Title: Human liver sinusoidal endothelial cells compared with hepatocytes [1-254 of 2796]

This comparison sets endothelial cells lining the liver sinusoids against hepatocytes, the liver's main metabolic cells. Both were isolated from human liver and analysed by label-free mass spectrometry. Hepatocytes are packed with mitochondria, peroxisomes and endoplasmic reticulum devoted to metabolism and detoxification, whereas endothelial cells are thin barrier and scavenging cells.

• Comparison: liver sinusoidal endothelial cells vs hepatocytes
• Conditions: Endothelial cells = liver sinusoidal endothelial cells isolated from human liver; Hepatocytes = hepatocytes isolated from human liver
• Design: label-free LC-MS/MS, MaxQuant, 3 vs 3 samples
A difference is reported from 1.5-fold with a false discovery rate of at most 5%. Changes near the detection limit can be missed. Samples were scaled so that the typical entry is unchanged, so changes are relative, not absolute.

Of 4948 proteins compared, 1096 were higher and 1700 lower in “Endothelial cells” than in “Hepatocytes”.

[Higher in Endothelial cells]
• EHD2 (EH domain-containing protein 2) [Q9NZN4] [290x]
• TUBB6 (Tubulin beta-6 chain) [Q9BUF5] [200x]
• PFKP (ATP-dependent 6-phosphofructokinase, platelet type) [Q01813] [160x]
• FERMT3 (Fermitin family homolog 3) [Q86UX7] [150x]
• CAVIN2 (Caveolae-associated protein 2) [O95810] [140x]
• PKM (Pyruvate kinase PKM) [P14618] [120x]
• COL4A1 (Collagen alpha-1(IV) chain) [P02462] [100x]
• WARS1 (Tryptophan--tRNA ligase, cytoplasmic) [P23381] [96x]
• IKBIP (Inhibitor of nuclear factor kappa-B kinase-interacting protein) [Q70UQ0] [95x]
• GIMAP5 (GTPase IMAP family member 5) [Q96F15] [92x]
• LUZP1 (Leucine zipper protein 1) [Q86V48] [90x]
• LGALS3 (Galectin-3) [P17931] [84x]
• MARCKS (Myristoylated alanine-rich C-kinase substrate) [P29966] [77x]
• GSTP1 (Glutathione S-transferase P) [P09211] [74x]
• H3C1 (Histone H3.1) [P68431] [73x]
• MAGED2 (Melanoma-associated antigen D2) [Q9UNF1] [66x]
• CTPS1 (CTP synthase 1) [P17812] [65x]
• TPM4 (Tropomyosin alpha-4 chain) [P67936] [64x]
• FSCN1 (Fascin) [Q16658] [62x]
• LAMB1 (Laminin subunit beta-1) [P07942] [59x]
• SFXN3 (Sideroflexin-3) [Q9BWM7] [59x]
• WASF2 (Actin-binding protein WASF2) [Q9Y6W5] [59x]
• COL1A2 (Collagen alpha-2(I) chain) [P08123] [56x]
• LDHB (L-lactate dehydrogenase B chain) [P07195] [55x]
• FHL1 (Four and a half LIM domains protein 1) [Q13642] [54x]
• ITPR3 (Inositol 1,4,5-trisphosphate-gated calcium channel ITPR3) [Q14573] [54x]
• PPM1F (Protein phosphatase 1F) [P49593] [54x]
• COL1A1 (Collagen alpha-1(I) chain) [P02452] [53x]
• COTL1 (Coactosin-like protein) [Q14019] [51x]
• EPB41L2 (Band 4.1-like protein 2) [O43491] [49x]
• MXRA7 (Matrix-remodeling-associated protein 7) [P84157] [47x]
• CD44 (CD44 antigen) [P16070] [47x]
• DNMBP (Dynamin-binding protein) [Q6XZF7] [46x]
• SLC25A24 (Mitochondrial adenyl nucleotide antiporter SLC25A24) [Q6NUK1] [44x]
• FEN1 (Flap endonuclease 1) [P39748] [43x]
• SH3GL1 (Endophilin-A2) [Q99961] [41x]
• MARCKSL1 (MARCKS-related protein) [P49006] [41x]
• FLNA (Filamin-A) [P21333] [40x]
• ACOT7 (Cytosolic acyl coenzyme A thioester hydrolase) [O00154] [38x]
• IGFBP7 (Insulin-like growth factor-binding protein 7) [Q16270] [37x]
• LRRC8A (Volume-regulated anion channel subunit LRRC8A) [Q8IWT6] [36x]
• PARP4 (Protein mono-ADP-ribosyltransferase PARP4) [Q9UKK3] [35x]
• SEPTIN8 (Septin-8) [Q92599] [35x]
• RUFY1 (RUN and FYVE domain-containing protein 1) [Q96T51] [34x]
• PLOD2 (Procollagen-lysine,2-oxoglutarate 5-dioxygenase 2) [O00469] [34x]
• MRC1 (Macrophage mannose receptor 1) [P22897] [34x]
• DPYSL2 (Dihydropyrimidinase-related protein 2) [Q16555] [33x]
• LAMC1 (Laminin subunit gamma-1) [P11047] [32x]
• BASP1 (Brain acid soluble protein 1) [P80723] [32x]
• SMC4 (Structural maintenance of chromosomes protein 4) [Q9NTJ3] [30x]
• TBC1D4 (TBC1 domain family member 4) [O60343] [30x]
• SLC3A2 (Amino acid transporter heavy chain SLC3A2) [P08195] [28x]
• DHX57 (Putative ATP-dependent RNA helicase DHX57) [Q6P158] [28x]
• ARHGEF1 (Rho guanine nucleotide exchange factor 1) [Q92888] [28x]
• MAP4K4 (Mitogen-activated protein kinase kinase kinase kinase 4) [O95819] [28x]
• HK1 (Hexokinase-1) [P19367] [28x]
• CASP3 (Caspase-3) [P42574] [27x]
• DTD1 (D-aminoacyl-tRNA deacylase 1) [Q8TEA8] [27x]
• RRAS (Ras-related protein R-Ras) [P10301] [26x]
• MCM7 (DNA replication licensing factor MCM7) [P33993] [25x]
• SLC38A2 (Sodium-coupled neutral amino acid symporter 2) [Q96QD8] [24x]
• XPO5 (Exportin-5) [Q9HAV4] [24x]
• EML3 (Echinoderm microtubule-associated protein-like 3) [Q32P44] [24x]
• PFDN2 (Prefoldin subunit 2) [Q9UHV9] [23x]
• LIMS1 (LIM and senescent cell antigen-like-containing domain protein 1) [P48059] [23x]
• ACLY (ATP-citrate synthase) [P53396] [21x]
• CD59 (CD59 glycoprotein) [P13987] [21x]
• APP (Amyloid-beta precursor protein) [P05067] [21x]
• KIFBP (KIF-binding protein) [Q96EK5] [20x]
• HCLS1 (Hematopoietic lineage cell-specific protein) [P14317] [20x]
• PYCR1 (Pyrroline-5-carboxylate reductase 1, mitochondrial) [P32322] [20x]
• DIMT1 (Dimethyladenosine transferase) [Q9UNQ2] [20x]
• HMGB2 (High mobility group protein B2) [P26583] [20x]
• PTK2 (Focal adhesion kinase 1) [Q05397] [19x]
• PWP1 (Periodic tryptophan protein 1 homolog) [Q13610] [19x]
• PLBD2 (Putative phospholipase B-like 2) [Q8NHP8] [19x]
• VPS11 (Vacuolar protein sorting-associated protein 11 homolog) [Q9H270] [19x]
• RSU1 (Ras suppressor protein 1) [Q15404] [19x]
• TXNRD1 (Thioredoxin reductase 1, cytoplasmic) [Q16881] [19x]
• HMGA1 (High mobility group protein HMG-I/HMG-Y) [P17096] [19x]
• MSH6 (DNA mismatch repair protein Msh6) [P52701] [19x]
• LGALS1 (Galectin-1) [P09382] [19x]
• LAMA5 (Laminin subunit alpha-5) [O15230] [18x]
• CCDC50 (Coiled-coil domain-containing protein 50) [Q8IVM0] [18x]

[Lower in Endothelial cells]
• CPS1 (Carbamoyl-phosphate synthase [ammonia], mitochondrial) [P31327] [18000x]
• ABAT (4-aminobutyrate aminotransferase, mitochondrial) [P80404] [10000x]
• CES1 (Liver carboxylesterase 1) [P23141] [8200x]
• HMGCS2 (Hydroxymethylglutaryl-CoA synthase, mitochondrial) [P54868] [6100x]
• MAOB (Amine oxidase [flavin-containing] B) [P27338] [5500x]
• ADH1B (All-trans-retinol dehydrogenase [NAD(+)] ADH1B) [P00325] [4400x]
• HSD17B13 (17-beta-hydroxysteroid dehydrogenase 13) [Q7Z5P4] [3700x]
• REEP6 (Receptor expression-enhancing protein 6) [Q96HR9] [2800x]
• AOX1 (Aldehyde oxidase) [Q06278] [2000x]
• CES2 (Cocaine esterase) [O00748] [1900x]
• ALDH5A1 (Succinate-semialdehyde dehydrogenase, mitochondrial) [P51649] [1600x]
• RIDA (2-iminobutanoate/2-iminopropanoate deaminase) [P52758] [1500x]
• ACSS3 (Acyl-CoA synthetase short-chain family member 3, mitochondrial) [Q9H6R3] [1500x]
• AADAC (Arylacetamide deacetylase) [P22760] [1300x]
• IQGAP2 (Ras GTPase-activating-like protein IQGAP2) [Q13576] [850x]
• FGG (Fibrinogen gamma chain) [P02679] [780x]
• ENTPD5 (Nucleoside diphosphate phosphatase ENTPD5) [O75356] [750x]
• AGL (Glycogen debranching enzyme) [P35573] [720x]
• SPTBN2 (Spectrin beta chain, non-erythrocytic 2) [O15020] [720x]
• ARG1 (Arginase-1) [P05089] [680x]
• HDHD3 (Haloacid dehalogenase-like hydrolase domain-containing protein 3) [Q9BSH5] [670x]
• PCK2 (Phosphoenolpyruvate carboxykinase [GTP], mitochondrial) [Q16822] [600x]
• CBR4 (3-oxoacyl-[acyl-carrier-protein] reductase) [Q8N4T8] [590x]
• SHMT1 (Serine hydroxymethyltransferase, cytosolic) [P34896] [550x]
• ACSL1 (Long-chain-fatty-acid--CoA ligase 1) [P33121] [520x]
• STBD1 (Starch-binding domain-containing protein 1) [O95210] [510x]
• MTARC2 (Mitochondrial amidoxime reducing component 2) [Q969Z3] [500x]
• DHTKD1 (2-oxoadipate dehydrogenase complex component E1) [Q96HY7] [450x]
• SORD (Sorbitol dehydrogenase) [Q00796] [420x]
• HSD11B1 (11-beta-hydroxysteroid dehydrogenase 1) [P28845] [420x]
• ACY1 (Aminoacylase-1) [Q03154] [420x]
• ACADS (Short-chain specific acyl-CoA dehydrogenase, mitochondrial) [P16219] [410x]
• C3 (Complement C3) [P01024] [400x]
• ACOX2 (Peroxisomal acyl-coenzyme A oxidase 2) [Q99424] [400x]
• ACADSB (Short/branched chain specific acyl-CoA dehydrogenase, mitochondrial) [P45954] [370x]
• AMACR (Alpha-methylacyl-CoA racemase) [Q9UHK6] [370x]
• ACSL5 (Long-chain-fatty-acid--CoA ligase 5) [Q9ULC5] [350x]
• EHHADH (Peroxisomal bifunctional enzyme) [Q08426] [350x]
• ALDH1L1 (Cytosolic 10-formyltetrahydrofolate dehydrogenase) [O75891] [330x]
• APOD (Apolipoprotein D) [P05090] [330x]
• AK4 (Adenylate kinase 4, mitochondrial) [P27144] [320x]
• ALDH6A1 (Methylmalonate-semialdehyde/malonate-semialdehyde dehydrogenase [acylating], mitochondrial) [Q02252] [310x]
• DCXR (L-xylulose reductase) [Q7Z4W1] [300x]
• SERPING1 (Plasma protease C1 inhibitor) [P05155] [260x]
• ALDOB (Fructose-bisphosphate aldolase B) [P05062] [250x]
• NADK2 (NAD kinase 2, mitochondrial) [Q4G0N4] [220x]
• ACAD11 (Acyl-CoA dehydrogenase family member 11) [Q709F0] [220x]
• CYB5A (Cytochrome b5) [P00167] [200x]
• THNSL1 (Threonine synthase-like 1) [Q8IYQ7] [200x]
• PHKA2 (Phosphorylase b kinase regulatory subunit alpha, liver isoform) [P46019] [200x]
• GCAT (2-amino-3-ketobutyrate coenzyme A ligase, mitochondrial) [O75600] [200x]
• AIG1 (Androgen-induced gene 1 protein) [Q9NVV5] [200x]
• DHRS1 (Dehydrogenase/reductase SDR family member 1) [Q96LJ7] [190x]
• AASS (Alpha-aminoadipic semialdehyde synthase, mitochondrial) [Q9UDR5] [190x]
• ALDH4A1 (Delta-1-pyrroline-5-carboxylate dehydrogenase, mitochondrial) [P30038] [180x]
• HAL (Histidine ammonia-lyase) [P42357] [180x]
• SELENBP1 (Methanethiol oxidase) [Q13228] [170x]
• AGPAT2 (1-acyl-sn-glycerol-3-phosphate acyltransferase beta) [O15120] [170x]
• CBS (Cystathionine beta-synthase) [P35520] [160x]
• BCKDHA (2-oxoisovalerate dehydrogenase subunit alpha, mitochondrial) [P12694] [160x]
• PEX11G (Peroxisomal membrane protein 11C) [Q96HA9] [160x]
• L2HGDH (L-2-hydroxyglutarate dehydrogenase, mitochondrial) [Q9H9P8] [160x]
• GYS2 (Glycogen [starch] synthase, liver) [P54840] [150x]
• GCDH (Glutaryl-CoA dehydrogenase, mitochondrial) [Q92947] [150x]
• CYP27A1 (Sterol 26-hydroxylase, mitochondrial) [Q02318] [150x]
• NDRG2 (Protein NDRG2) [Q9UN36] [150x]
• PXMP2 (Peroxisomal membrane protein 2) [Q9NR77] [140x]
• ETFDH (Electron transfer flavoprotein-ubiquinone oxidoreductase, mitochondrial) [Q16134] [140x]
• SLC37A4 (Glucose-6-phosphate exchanger SLC37A4) [O43826] [140x]
• ACOT2 (Acyl-coenzyme A thioesterase 2, mitochondrial) [P49753] [140x]
• MCEE (Methylmalonyl-CoA epimerase, mitochondrial) [Q96PE7] [140x]
• HSD17B8 ((3R)-3-hydroxyacyl-CoA dehydrogenase) [Q92506] [140x]
• SLC16A2 (Monocarboxylate transporter 8) [P36021] [140x]
• EPHX1 (Epoxide hydrolase 1) [P07099] [130x]
• APOB (Apolipoprotein B-100) [P04114] [120x]
• PACSIN3 (Protein kinase C and casein kinase substrate in neurons protein 3) [Q9UKS6] [120x]
• GSTZ1 (Maleylacetoacetate isomerase) [O43708] [120x]
• ANXA10 (Annexin A10) [Q9UJ72] [120x]
• GGT1/GGT3P/GGT2P (Glutathione hydrolase 1 proenzyme) [P19440] [120x]
• MLYCD (Malonyl-CoA decarboxylase, mitochondrial) [O95822] [120x]
• ALDH2 (Aldehyde dehydrogenase, mitochondrial) [P05091] [110x]
• MMAA (Methylmalonic aciduria type A protein, mitochondrial) [Q8IVH4] [110x]
• COMTD1 (Catechol O-methyltransferase domain-containing protein 1) [Q86VU5] [110x]
• TMEM53 (Transmembrane protein 53) [Q6P2H8] [110x]
• ACAA2 (3-ketoacyl-CoA thiolase, mitochondrial) [P42765] [110x]

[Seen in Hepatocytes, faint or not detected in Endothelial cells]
• ADH4 (All-trans-retinol dehydrogenase [NAD(+)] ADH4) [P08319] [3/3 replicates]
• HP (Haptoglobin) [P00738] [3/3 replicates]
• GATM (Glycine amidinotransferase, mitochondrial) [P50440] [3/3 replicates]
• ALB (Albumin) [P02768] [3/3 replicates]
• RDH16 (Retinol dehydrogenase 16) [O75452] [3/3 replicates]
• MTTP (Microsomal triglyceride transfer protein large subunit) [P55157] [3/3 replicates]
• GSTA1 (Glutathione S-transferase A1) [P08263] [3/3 replicates]
• FABP1 (Fatty acid-binding protein, liver) [P07148] [3/3 replicates]
• FMO3 (Flavin-containing monooxygenase 3) [P31513] [3/3 replicates]
• UGT1A4 (UDP-glucuronosyltransferase 1A4) [P22310] [3/3 replicates]
• BHMT (Betaine--homocysteine S-methyltransferase 1) [Q93088] [3/3 replicates]
• GLYAT (Glycine N-acyltransferase) [Q6IB77] [3/3 replicates]
• CYP4A11 (Cytochrome P450 4A11) [Q02928] [3/3 replicates]
• UGT2B7 (UDP-glucuronosyltransferase 2B7) [P16662] [3/3 replicates]
• ADH1A (Alcohol dehydrogenase 1A) [P07327] [3/3 replicates]
• UGT2B15 (UDP-glucuronosyltransferase 2B15) [P54855] [3/3 replicates]
• FTCD (Formimidoyltransferase-cyclodeaminase) [O95954] [3/3 replicates]
• CYP2A6 (Cytochrome P450 2A6) [P11509] [3/3 replicates]
• ASS1 (Argininosuccinate synthase) [P00966] [3/3 replicates]
• CYP2C8 (Cytochrome P450 2C8) [P10632] [3/3 replicates]
• CYP2C9 (Cytochrome P450 2C9) [P11712] [3/3 replicates]
• SERPINA1 (Alpha-1-antitrypsin) [P01009] [3/3 replicates]
• CYP2D6/CYP2D7 (Cytochrome P450 2D6) [P10635] [3/3 replicates]
• HSD17B6 (17-beta-hydroxysteroid dehydrogenase type 6) [O14756] [3/3 replicates]
• DMGDH (Dimethylglycine dehydrogenase, mitochondrial) [Q9UI17] [3/3 replicates]
• TF (Serotransferrin) [P02787] [3/3 replicates]
• C4A (Complement C4-A) [P0C0L4] [3/3 replicates]
• CYP1A2 (Cytochrome P450 1A2) [P05177] [3/3 replicates]
• HPD (4-hydroxyphenylpyruvate dioxygenase) [P32754] [3/3 replicates]
• FBP1 (Fructose-1,6-bisphosphatase 1) [P09467] [3/3 replicates]
• ADH6 (Alcohol dehydrogenase 6) [P28332] [3/3 replicates]
• AGMAT (Guanidino acid hydrolase, mitochondrial) [Q9BSE5] [3/3 replicates]
• ECHDC2 (Enoyl-CoA hydratase domain-containing protein 2, mitochondrial) [Q86YB7] [3/3 replicates]
• CYP8B1 (7-alpha-hydroxycholest-4-en-3-one 12-alpha-hydroxylase) [Q9UNU6] [3/3 replicates]
• FMO5 (Flavin-containing monooxygenase 5) [P49326] [3/3 replicates]
• UGT2B4 (UDP-glucuronosyltransferase 2B4) [P06133] [3/3 replicates]
• FGB (Fibrinogen beta chain) [P02675] [3/3 replicates]
• ORM1 (Alpha-1-acid glycoprotein 1) [P02763] [3/3 replicates]
• UGT1A6 (UDP-glucuronosyltransferase 1A6) [P19224] [3/3 replicates]
• PIPOX (Peroxisomal sarcosine oxidase) [Q9P0Z9] [3/3 replicates]
• ADH1C (Alcohol dehydrogenase 1C) [P00326] [3/3 replicates]
• ACSM2A (Acyl-coenzyme A synthetase ACSM2A, mitochondrial) [Q08AH3] [3/3 replicates]
• TMT1B (Thiol S-methyltransferase TMT1B) [Q6UX53] [3/3 replicates]
• PECR (Peroxisomal trans-2-enoyl-CoA reductase) [Q9BY49] [3/3 replicates]
• SERPINA3 (Alpha-1-antichymotrypsin) [P01011] [3/3 replicates]
• PON1 (Serum paraoxonase/arylesterase 1) [P27169] [3/3 replicates]
• SULT2A1 (Sulfotransferase 2A1) [Q06520] [3/3 replicates]
• HGD (Homogentisate 1,2-dioxygenase) [Q93099] [3/3 replicates]
• CYP4F11 (Cytochrome P450 4F11) [Q9HBI6] [3/3 replicates]
• PON3 (Serum paraoxonase/lactonase 3) [Q15166] [3/3 replicates]
• AGXT2 (Alanine--glyoxylate aminotransferase 2, mitochondrial) [Q9BYV1] [3/3 replicates]
• UGT2B10 (UDP-glucuronosyltransferase 2B10) [P36537] [3/3 replicates]
• GPT (Alanine aminotransferase 1) [P24298] [3/3 replicates]
• GPD1 (Glycerol-3-phosphate dehydrogenase [NAD(+)], cytoplasmic) [P21695] [3/3 replicates]
• PKLR (Pyruvate kinase PKLR) [P30613] [3/3 replicates]
• SLC2A2 (Solute carrier family 2, facilitated glucose transporter member 2) [P11168] [3/3 replicates]
• APOA1 (Apolipoprotein A-I) [P02647] [3/3 replicates]
• AKR1C4 (Aldo-keto reductase family 1 member C4) [P17516] [3/3 replicates]
• ASGR1 (Asialoglycoprotein receptor 1) [P07306] [3/3 replicates]
• CYP3A5 (Cytochrome P450 3A5) [P20815] [3/3 replicates]
• CYP2B6 (Cytochrome P450 2B6) [P20813] [3/3 replicates]
• VIL1 (Villin-1) [P09327] [3/3 replicates]
• BHMT2 (S-methylmethionine--homocysteine S-methyltransferase BHMT2) [Q9H2M3] [3/3 replicates]
• ASPDH (Aspartate dehydrogenase domain-containing protein) [A6ND91] [3/3 replicates]
• ACSM5 (Acyl-coenzyme A synthetase ACSM5, mitochondrial) [Q6NUN0] [3/3 replicates]
• KMO (Kynurenine 3-monooxygenase) [O15229] [3/3 replicates]
• UGT1A9/UGT1A8/UGT1A10 (UDP-glucuronosyltransferase 1A9) [O60656] [3/3 replicates]
• PAH (Phenylalanine-4-hydroxylase) [P00439] [3/3 replicates]
• AADAT (Kynurenine/alpha-aminoadipate aminotransferase, mitochondrial) [Q8N5Z0] [3/3 replicates]
• KHK (Ketohexokinase) [P50053] [3/3 replicates]
• SLCO1B1 (Solute carrier organic anion transporter family member 1B1) [Q9Y6L6] [3/3 replicates]
• UPB1 (Beta-ureidopropionase) [Q9UBR1] [3/3 replicates]
• HAAO (3-hydroxyanthranilate 3,4-dioxygenase) [P46952] [3/3 replicates]
• LDHD (Probable D-lactate dehydrogenase, mitochondrial) [Q86WU2] [3/3 replicates]
• SERPINC1 (Antithrombin-III) [P01008] [3/3 replicates]
• PPL (Periplakin) [O60437] [3/3 replicates]
• ALDH8A1 (2-aminomuconic semialdehyde dehydrogenase) [Q9H2A2] [3/3 replicates]
• DAO (D-amino-acid oxidase) [P14920] [3/3 replicates]
• APCS (Serum amyloid P-component) [P02743] [3/3 replicates]
• C4BPA (C4b-binding protein alpha chain) [P04003] [3/3 replicates]
• CTH (Cystathionine gamma-lyase) [P32929] [3/3 replicates]
• CP (Ceruloplasmin) [P00450] [3/3 replicates]
• ACSM3 (Acyl-coenzyme A synthetase ACSM3, mitochondrial) [Q53FZ2] [3/3 replicates]
• DPYS (Dihydropyrimidinase) [Q14117] [3/3 replicates]
• PBLD (Phenazine biosynthesis-like domain-containing protein) [P30039] [3/3 replicates]

Hepatocyte enzymes dominate the decreases. They include the urea-cycle enzymes carbamoyl-phosphate synthase 1 and arginase 1, carboxylesterases, alcohol dehydrogenases and aldehyde oxidase; albumin, haptoglobin and liver fatty acid-binding protein were not detected in the endothelial cells. Higher in endothelial cells are caveolae proteins (EHD2, CAVIN2), basement-membrane collagen IV and laminin, and non-liver glycolytic isoforms such as PFKP and PKM. Part of the contrast reflects traits shared by non-parenchymal cells generally, and by cells kept in culture, not only endothelial identity.